Bos taurus Protein RER1 (RER1) [A5PJ65]

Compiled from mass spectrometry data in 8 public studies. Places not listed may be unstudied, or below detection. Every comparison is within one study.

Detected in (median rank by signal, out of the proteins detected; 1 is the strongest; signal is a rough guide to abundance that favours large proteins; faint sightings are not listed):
cumulus cells — #880 of 2100 (1 study)
blastocyst — #920 of 2300 (1 study)
granulosa cells — #1600 of 4100 (1 study)
kidney — #1800 of 5200 (1 study)
submandibular gland — #1700 of 3100 (1 study)
myoblasts — #2100 of 4800 (1 study)
testis — #2400 of 4400 (1 study)
anterior pituitary — #2300 of 3800 (1 study)